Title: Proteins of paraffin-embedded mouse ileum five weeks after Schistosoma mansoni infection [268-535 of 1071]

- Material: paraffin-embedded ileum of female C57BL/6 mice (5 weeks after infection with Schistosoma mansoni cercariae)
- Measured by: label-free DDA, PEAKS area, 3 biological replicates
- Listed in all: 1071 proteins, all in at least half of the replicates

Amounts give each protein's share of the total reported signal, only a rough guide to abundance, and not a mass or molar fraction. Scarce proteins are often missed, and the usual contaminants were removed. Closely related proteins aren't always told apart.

symbol,protein id,protein name,amount (%),detected in
Psme2,P97372,Proteasome activator complex subunit 2,0.053,3/3
Rpl10a,A0A3B2WDD2,Ribosomal protein,0.052,3/3
Rpl12,P35979,Large ribosomal subunit protein uL11,0.051,3/3
Vdac1,Q60932,Non-selective voltage-gated ion channel VDAC1,0.051,3/3
Sdha,Q8K2B3,"Succinate dehydrogenase [ubiquinone] flavoprotein subunit, mitochondrial",0.051,3/3
Rpn2,A2ACG7,Dolichyl-diphosphooligosaccharide--protein glycosyltransferase subunit 2,0.051,3/3
Sptbn1,Q62261,"Spectrin beta chain, non-erythrocytic 1",0.051,3/3
Prdx6,O08709,Peroxiredoxin-6,0.051,3/3
Got2,P05202,"Aspartate aminotransferase, mitochondrial",0.05,3/3
Eif5a,A0A0A0MQM0,Eukaryotic translation initiation factor 5A,0.05,3/3
Fn1,A0A087WS56,Fibronectin,0.049,3/3
Ighg2c,F6TQW2,Immunoglobulin heavy constant gamma 2C,0.049,3/3
H2az1,P0C0S6,Histone H2A.Z,0.049,3/3
Fh,P97807,"Fumarate hydratase, mitochondrial",0.049,3/3
Rpl27,P61358,Large ribosomal subunit protein eL27,0.048,3/3
Snd1,Q78PY7,Staphylococcal nuclease domain-containing protein 1,0.048,3/3
Idh2,P54071,"Isocitrate dehydrogenase [NADP], mitochondrial",0.048,3/3
Rpl35,Q6ZWV7,Large ribosomal subunit protein uL29,0.048,3/3
Rpl18a,P62717,Large ribosomal subunit protein eL20,0.048,3/3
Myl12b,Q3THE2,Myosin regulatory light chain 12B,0.047,3/3
Tufm,Q8BFR5,"Elongation factor Tu, mitochondrial",0.047,3/3
Phb1,P67778,Prohibitin 1,0.046,3/3
Ywhag,P61982,14-3-3 protein gamma,0.046,3/3
Fabp4,P04117,"Fatty acid-binding protein, adipocyte",0.046,3/3
Hmgb2,P30681,High mobility group protein B2,0.046,3/3
Hnrnpa1,P49312,Heterogeneous nuclear ribonucleoprotein A1,0.045,3/3
Tpt1,P63028,Translationally-controlled tumor protein,0.045,3/3
Cct6a,Q52KG9,T-complex protein 1 subunit zeta,0.045,3/3
Lpp,Q8BFW7,Lipoma-preferred partner homolog,0.045,3/3
Psme1,G3UXZ5,Proteasome activator complex subunit 1,0.044,3/3
Krt7,Q9DCV7,"Keratin, type II cytoskeletal 7",0.044,3/3
Tpm4,Q6IRU2,Tropomyosin alpha-4 chain,0.043,3/3
Rps15a,F8WJ41,40S ribosomal protein S15a,0.043,3/3
Xpnpep1,Q3UE92,X-prolyl aminopeptidase (aminopeptidase P) 1 soluble,0.043,3/3
Rpl22,P67984,Large ribosomal subunit protein eL22,0.043,3/3
Ppp1r12a,Q9DBR7,Protein phosphatase 1 regulatory subunit 12A,0.043,3/3
Lasp1,Q61792,LIM and SH3 domain protein 1,0.042,3/3
Rpl23a,P62751,Large ribosomal subunit protein uL23,0.042,3/3
Akr1a1,Q9JII6,Aldo-keto reductase family 1 member A1,0.042,3/3
Arpc4,P59999,Actin-related protein 2/3 complex subunit 4,0.042,3/3
Etfa,Q99LC5,"Electron transfer flavoprotein subunit alpha, mitochondrial",0.041,3/3
Cav1,P49817,Caveolin-1,0.041,3/3
Dync1h1,Q9JHU4,Cytoplasmic dynein 1 heavy chain 1,0.041,3/3
Rpl37a,P61514,Large ribosomal subunit protein eL43,0.041,3/3
Cotl1,Q9CQI6,Coactosin-like protein,0.041,3/3
Cyb5b,Q9CQX2,Cytochrome b5 type B,0.04,3/3
Idh3a,Q9D6R2,"Isocitrate dehydrogenase [NAD] subunit alpha, mitochondrial",0.04,3/3
Dlst,Q9D2G2,"Dihydrolipoyllysine-residue succinyltransferase component of 2-oxoglutarate dehydrogenase complex, mitochondrial",0.04,3/3
Atp5f1c,Q8C2Q8,ATP synthase subunit gamma,0.039,3/3
Srsf2,Q62093,Serine/arginine-rich splicing factor 2,0.039,3/3
Hnrnpc,Q9Z204,Heterogeneous nuclear ribonucleoproteins C1/C2,0.039,3/3
Hnrnpf,Q9Z2X1,Heterogeneous nuclear ribonucleoprotein F,0.039,3/3
Dcn,P28654,Decorin,0.039,3/3
Pdlim1,O70400,PDZ and LIM domain protein 1,0.038,3/3
Tpm3,D3Z6I8,Tropomyosin 3 gamma,0.038,3/3
Ganab,Q8BHN3,Neutral alpha-glucosidase AB,0.038,3/3
Itgb1,P09055,Integrin beta-1,0.038,3/3
Actr3,Q99JY9,Actin-related protein 3,0.038,3/3
Tubb4b,P68372,Tubulin beta-4B chain,0.038,3/3
Cct3,P80318,T-complex protein 1 subunit gamma,0.038,3/3
Capza2,P47754,F-actin-capping protein subunit alpha-2,0.038,3/3
Rpl11,Q9CXW4,Large ribosomal subunit protein uL5,0.037,3/3
Rps23,P62267,Small ribosomal subunit protein uS12,0.037,3/3
Eppk1,A0A7N9VRC4,Epiplakin 1,0.037,3/3
Lrrc59,Q922Q8,Leucine-rich repeat-containing protein 59,0.037,3/3
Phb2,O35129,Prohibitin-2,0.037,3/3
Set,A2BE93,SET nuclear oncogene,0.036,3/3
Gstp1,P19157,Glutathione S-transferase P 1,0.036,3/3
Ddx3x,Q62167,ATP-dependent RNA helicase DDX3X,0.036,3/3
Srsf1,Q6PDM2,Serine/arginine-rich splicing factor 1,0.036,3/3
Flnc,Q8VHX6,Filamin-C,0.036,3/3
Uqcrh,P99028,"Cytochrome b-c1 complex subunit 6, mitochondrial",0.036,3/3
Hnrnpd,F6ZV59,Heterogeneous nuclear ribonucleoprotein D,0.035,3/3
Cct4,G5E839,T-complex protein 1 subunit delta,0.035,3/3
Stt3a,P46978,Dolichyl-diphosphooligosaccharide--protein glycosyltransferase subunit STT3A,0.035,3/3
Arf1,P84078,ADP-ribosylation factor 1,0.035,3/3
Cdh1,A0A0R4IZW5,Cadherin-1,0.035,3/3
Acaa2,Q8BWT1,"3-ketoacyl-CoA thiolase, mitochondrial",0.035,3/3
Mptx2,D3YYJ7,Pentraxin family member,0.034,3/3
Ube2n,P61089,Ubiquitin-conjugating enzyme E2 N,0.034,3/3
Acat1,Q8QZT1,"Acetyl-CoA acetyltransferase, mitochondrial",0.034,3/3
Smtn,Q921U8,Smoothelin,0.034,3/3
Cct8,P42932,T-complex protein 1 subunit theta,0.033,3/3
Actr2,P61161,Actin-related protein 2,0.033,3/3
Msn,P26041,Moesin,0.033,3/3
Acsl5,Q8JZR0,Long-chain-fatty-acid--CoA ligase 5,0.033,3/3
Fbn1,Q61554,Fibrillin-1,0.032,3/3
Prdx5,P99029,"Peroxiredoxin-5, mitochondrial",0.032,3/3
Rpl23,P62830,Large ribosomal subunit protein uL14,0.032,3/3
Coro1b,Q9WUM3,Coronin-1B,0.032,3/3
Ube2l3,P68037,Ubiquitin-conjugating enzyme E2 L3,0.032,3/3
Rhoa,Q9QUI0,Transforming protein RhoA,0.031,3/3
Eef1b,O70251,Elongation factor 1-beta,0.031,3/3
Rps17,P63276,Small ribosomal subunit protein eS17,0.031,3/3
Palld,Q9ET54,Palladin,0.031,3/3
Lta4h,P24527,Leukotriene A-4 hydrolase,0.03,3/3
Clic1,Q9Z1Q5,Chloride intracellular channel protein 1,0.03,3/3
Vwa5a,Q99KC8,von Willebrand factor A domain-containing protein 5A,0.03,3/3
Atp5me,Q06185,"ATP synthase F(0) complex subunit e, mitochondrial",0.03,3/3
Cct2,P80314,T-complex protein 1 subunit beta,0.029,3/3
Rab11b,P46638,Ras-related protein Rab-11B,0.029,3/3
Vdac2,G3UX26,Voltage-dependent anion-selective channel protein 2,0.029,3/3
Rab1a,Q5SW88,Ras-related protein Rab-1A,0.029,3/3
Rpl29,P47915,Large ribosomal subunit protein eL29,0.029,3/3
Tnc,Q80YX1,Tenascin,0.029,3/3
Psap,E9PZ00,Prosaposin,0.029,3/3
Cat,P24270,Catalase,0.029,3/3
Sfn,O70456,14-3-3 protein sigma,0.029,3/3
Me2,Q99KE1,"NAD-dependent malic enzyme, mitochondrial",0.028,3/3
Fbp2,P70695,"Fructose-1,6-bisphosphatase isozyme 2",0.028,3/3
Ddx5,Q61656,Probable ATP-dependent RNA helicase DDX5,0.028,3/3
Rnpep,Q8VCT3,Aminopeptidase B,0.028,3/3
Cmpk1,Q9DBP5,UMP-CMP kinase,0.028,3/3
Lgals1,P16045,Galectin-1,0.028,3/3
Ddost,O54734,Dolichyl-diphosphooligosaccharide--protein glycosyltransferase 48 kDa subunit,0.028,3/3
Vars1,Q9Z1Q9,Valine--tRNA ligase,0.028,3/3
Ahcy,P50247,Adenosylhomocysteinase,0.028,3/3
Arpc2,D3YXG6,Arp2/3 complex 34 kDa subunit,0.027,3/3
S100a6,P14069,Protein S100-A6,0.027,2/3
Scp2,P32020,Sterol carrier protein 2,0.027,3/3
Ppa1,Q9D819,Inorganic pyrophosphatase,0.027,3/3
Pmm2,Q9Z2M7,Phosphomannomutase 2,0.027,3/3
Macroh2a1,Q9QZQ8,Core histone macro-H2A.1,0.027,3/3
Ptbp1,P17225,Polypyrimidine tract-binding protein 1,0.027,3/3
Arpc1b,Q9WV32,Actin-related protein 2/3 complex subunit 1B,0.027,3/3
Flnb,Q80X90,Filamin-B,0.027,3/3
Rab14,Q50HX3,RAB14 protein variant,0.026,3/3
Pdlim7,Q3TJD7,PDZ and LIM domain protein 7,0.026,3/3
H2ax,P27661,Histone H2AX,0.026,3/3
Tardbp,Q921F2,TAR DNA-binding protein 43,0.026,3/3
Scin,Q60604,Scinderin,0.026,3/3
Ehd2,Q8BH64,EH domain-containing protein 2,0.026,3/3
Pepd,Q11136,Xaa-Pro dipeptidase,0.026,3/3
Hspa4,Q3U2G2,Heat shock 70 kDa protein 4,0.026,3/3
Iqgap1,Q9JKF1,Ras GTPase-activating-like protein IQGAP1,0.026,3/3
Aoc1,Q8JZQ5,Diamine oxidase [copper-containing],0.026,3/3
Cnn3,A0A0G2JDV8,Calponin,0.026,3/3
Prdx3,P20108,"Thioredoxin-dependent peroxide reductase, mitochondrial",0.026,3/3
Ndufs1,Q91VD9,"NADH-ubiquinone oxidoreductase 75 kDa subunit, mitochondrial",0.025,3/3
Rab7a,P51150,Ras-related protein Rab-7a,0.025,3/3
Decr1,Q9CQ62,"2,4-dienoyl-CoA reductase [(3E)-enoyl-CoA-producing], mitochondrial",0.025,3/3
H2-Ab1,P14483,"H-2 class II histocompatibility antigen, A beta chain",0.025,3/3
Rpl36,P47964,Large ribosomal subunit protein eL36,0.025,3/3
Ssr4,Q62186,Translocon-associated protein subunit delta,0.025,3/3
Sod1,P08228,Superoxide dismutase [Cu-Zn],0.025,3/3
Cttn,Q60598,Src substrate cortactin,0.025,3/3
Rpl24,Q8BP67,Large ribosomal subunit protein eL24,0.025,3/3
Nars1,Q8BP47,"Asparagine--tRNA ligase, cytoplasmic",0.025,3/3
Myo7b,Q99MZ6,Unconventional myosin-VIIb,0.024,3/3
Cct7,A0A0N4SV00,T-complex protein 1 subunit eta,0.024,3/3
S100a11,P50543,Protein S100-A11,0.024,3/3
Col4a1,P02463,Collagen alpha-1(IV) chain,0.024,3/3
Ptms,Q9D0J8,Parathymosin,0.024,3/3
Hnrnpab,Q99020,Heterogeneous nuclear ribonucleoprotein A/B,0.024,3/3
Postn,Q62009,Periostin,0.024,3/3
Rps10,P63325,Small ribosomal subunit protein eS10,0.024,3/3
Serbp1,Q9CY58,SERPINE1 mRNA-binding protein 1,0.024,3/3
Ca3,P16015,Carbonic anhydrase 3,0.024,3/3
Kpnb1,P70168,Importin subunit beta-1,0.024,3/3
Bsg,P18572,Basigin,0.023,3/3
Rap1b,Q99JI6,Ras-related protein Rap-1b,0.023,3/3
Rps21,Q9CQR2,Small ribosomal subunit protein eS21,0.023,3/3
Rps12,P63323,Small ribosomal subunit protein eS12,0.023,3/3
Acly,Q91V92,ATP-citrate synthase,0.022,3/3
Cdc42,P60766,Cell division control protein 42 homolog,0.022,3/3
H1-3,P43277,Histone H1.3,0.022,3/3
Cct5,P80316,T-complex protein 1 subunit epsilon,0.022,3/3
Lcp1,Q61233,Plastin-2,0.022,3/3
Sar1b,Q9CQC9,Small COPII coat GTPase SAR1B,0.022,3/3
Psmb1,O09061,Proteasome subunit beta type-1,0.022,3/3
Naca,P70670,"Nascent polypeptide-associated complex subunit alpha, muscle-specific form",0.021,3/3
Gda,Q9R111,Guanine deaminase,0.021,3/3
Otc,Q8R1A8,Ornithine transcarbamylase mitochondrial,0.021,3/3
Ighv1-31,A0A075B5V1,Immunoglobulin heavy variable 1-31,0.021,3/3
Ldhb,P16125,L-lactate dehydrogenase B chain,0.021,3/3
Ndufs3,Q9DCT2,"NADH dehydrogenase [ubiquinone] iron-sulfur protein 3, mitochondrial",0.021,3/3
Lypla1,P97823,Acyl-protein thioesterase 1,0.021,3/3
Myh10,Q61879,Myosin-10,0.021,3/3
Fasn,A0A0U1RNJ1,Fatty acid synthase,0.02,3/3
Prkcsh,O08795,Glucosidase 2 subunit beta,0.02,3/3
Sqor,Q9R112,"Sulfide:quinone oxidoreductase, mitochondrial",0.02,3/3
Lars1,Q8BMJ2,"Leucine--tRNA ligase, cytoplasmic",0.02,2/3
Selenbp2,Q63836,Selenium-binding protein 2,0.02,3/3
Ak2,Q9WTP6,"Adenylate kinase 2, mitochondrial",0.02,3/3
Anxa11,P97384,Annexin A11,0.02,3/3
Col4a2,P08122,Collagen alpha-2(IV) chain,0.02,3/3
Sec61a1,P61620,Protein transport protein Sec61 subunit alpha isoform 1,0.02,3/3
2200002D01Rik,Q9D809,RIKEN cDNA 2200002D01 gene,0.02,3/3
Gfpt1,P47856,Glutamine--fructose-6-phosphate aminotransferase [isomerizing] 1,0.02,3/3
Erap1,Q9EQH2,Endoplasmic reticulum aminopeptidase 1,0.02,3/3
Plcb3,P51432,"1-phosphatidylinositol 4,5-bisphosphate phosphodiesterase beta-3",0.02,3/3
Cyb5a,G5E850,Cytochrome b5,0.019,3/3
Rpl30,P62889,Large ribosomal subunit protein eL30,0.019,3/3
Atp5if1,E9PV44,ATPase inhibitor mitochondrial,0.019,3/3
Ctnnb1,Q02248,Catenin beta-1,0.019,3/3
Copa,Q8CIE6,Coatomer subunit alpha,0.019,3/3
Rab10,P61027,Ras-related protein Rab-10,0.019,3/3
Ahsg,P29699,Alpha-2-HS-glycoprotein,0.019,3/3
Eif4h,Q9WUK2,Eukaryotic translation initiation factor 4H,0.018,3/3
Cyb5r3,Q9DCN2,NADH-cytochrome b5 reductase 3,0.018,3/3
Suox,Q8R086,"Sulfite oxidase, mitochondrial",0.018,3/3
Atic,Q9CWJ9,Bifunctional purine biosynthesis protein ATIC,0.018,3/3
Atp6v1a,P50516,V-type proton ATPase catalytic subunit A,0.018,3/3
Syncrip,G3UZI2,Synaptotagmin binding cytoplasmic RNA interacting protein,0.018,3/3
Arf4,P61750,ADP-ribosylation factor 4,0.018,3/3
Aco1,P28271,Cytoplasmic aconitate hydratase,0.018,3/3
Psma3,O70435,Proteasome subunit alpha type-3,0.018,3/3
Bcap31,Q61335,B-cell receptor-associated protein 31,0.018,3/3
Park7,Q99LX0,Parkinson disease protein 7 homolog,0.018,2/3
Aldh1a1,P24549,Aldehyde dehydrogenase 1A1,0.018,3/3
Rpl9,A0A0G2JES3,Large ribosomal subunit protein uL6,0.018,3/3
Arcn1,Q5XJY5,Coatomer subunit delta,0.018,3/3
Dhx9,A0A087WPL5,RNA helicase,0.018,3/3
Pebp1,P70296,Phosphatidylethanolamine-binding protein 1,0.018,3/3
Etfb,Q9DCW4,Electron transfer flavoprotein subunit beta,0.018,3/3
Psma5,Q9Z2U1,Proteasome subunit alpha type-5,0.017,2/3
Eci1,P42125,"Enoyl-CoA delta isomerase 1, mitochondrial",0.017,3/3
Dlat,Q8BMF4,"Dihydrolipoyllysine-residue acetyltransferase component of pyruvate dehydrogenase complex, mitochondrial",0.017,3/3
Nucb1,A0A1C7CYU3,Nucleobindin-1,0.017,3/3
Dpysl2,A0AAQ4VMY7,Dihydropyrimidinase-like 2,0.017,3/3
Bgn,P28653,Biglycan,0.017,3/3
Psma4,Q9R1P0,Proteasome subunit alpha type-4,0.017,3/3
Ppp2r1a,Q76MZ3,Serine/threonine-protein phosphatase 2A 65 kDa regulatory subunit A alpha isoform,0.017,3/3
Sult1b1,Q9QWG7,Sulfotransferase 1B1,0.017,3/3
Ogn,Q62000,Mimecan,0.017,3/3
Anxa13,Q99JG3,Annexin A13,0.017,3/3
Wars1,P32921,"Tryptophan--tRNA ligase, cytoplasmic",0.017,3/3
Tmpo,Q61029,"Lamina-associated polypeptide 2, isoforms beta/delta/epsilon/gamma",0.017,3/3
Pcbp2,A0A2R8VI25,Poly(rC) binding protein 2,0.017,3/3
Pcbp1,P60335,Poly(rC)-binding protein 1,0.017,3/3
Chchd3,Q9D9P1,Coiled-coil-helix-coiled-coil-helix domain containing 3,0.017,3/3
Sis,F8VQM5,Sucrase isomaltase,0.016,3/3
Dad1,P61804,Dolichyl-diphosphooligosaccharide--protein glycosyltransferase subunit DAD1,0.016,3/3
Fermt2,Q8CIB5,Fermitin family homolog 2,0.016,3/3
Cyc1,Q9D0M3,"Cytochrome c1, heme protein, mitochondrial",0.016,3/3
Gsr,P47791,"Glutathione reductase, mitochondrial",0.016,3/3
Stmn1,P54227,Stathmin,0.016,3/3
Calu,Q6XLQ8,Calumenin,0.016,3/3
Maob,Q8BW75,Amine oxidase [flavin-containing] B,0.016,3/3
Rab5c,P35278,Ras-related protein Rab-5C,0.016,3/3
Mif,P34884,Macrophage migration inhibitory factor,0.016,3/3
Psmb10,O35955,Proteasome subunit beta type-10,0.016,3/3
Esd,H3BLJ9,S-formylglutathione hydrolase,0.016,3/3
Pdlim3,O70209,PDZ and LIM domain protein 3,0.016,3/3
Ctnna1,P26231,Catenin alpha-1,0.016,3/3
Tpd52,D3Z7X7,Tumor protein D52,0.016,3/3
Pygb,Q8CI94,"Glycogen phosphorylase, brain form",0.015,3/3
Dnpep,Q9Z2W0,Aspartyl aminopeptidase,0.015,3/3
Ube2v1,Q9CZY3,Ubiquitin-conjugating enzyme E2 variant 1,0.015,3/3
Rab2a,P53994,Ras-related protein Rab-2A,0.015,3/3
Cox7c,P17665,"Cytochrome c oxidase subunit 7C, mitochondrial",0.015,3/3
Uqcrb,Q9CQB4,Cytochrome b-c1 complex subunit 7,0.015,3/3
Ybx1,P62960,Y-box-binding protein 1,0.015,3/3
Sdhb,Q9CQA3,"Succinate dehydrogenase [ubiquinone] iron-sulfur subunit, mitochondrial",0.015,3/3
Xdh,Q00519,Xanthine dehydrogenase/oxidase,0.015,3/3
Banf1,O54962,Barrier-to-autointegration factor,0.015,3/3
Sh3bgrl,Q9JJU8,Adapter Sh3bgrl,0.015,3/3
Ctsz,Q9WUU7,Cathepsin Z,0.015,3/3
Ctnnd1,G3X9V2,Catenin delta 1,0.015,3/3
Tcp1,P11983,T-complex protein 1 subunit alpha,0.015,3/3
Oxct1,Q3UJQ9,Succinyl-CoA:3-ketoacid-coenzyme A transferase,0.015,3/3
Cldn3,Q9Z0G9,Claudin-3,0.015,3/3
Hint1,B0R1E3,Adenosine 5'-monophosphoramidase HINT1,0.014,3/3
Myo1d,Q5SYD0,Unconventional myosin-Id,0.014,3/3
Capzb,A2AMW0,F-actin-capping protein subunit beta,0.014,3/3
Capza1,Q5RKN9,F-actin-capping protein subunit alpha,0.014,3/3
Srsf3,P84104,Serine/arginine-rich splicing factor 3,0.014,3/3
Psma2,P49722,Proteasome subunit alpha type-2,0.014,3/3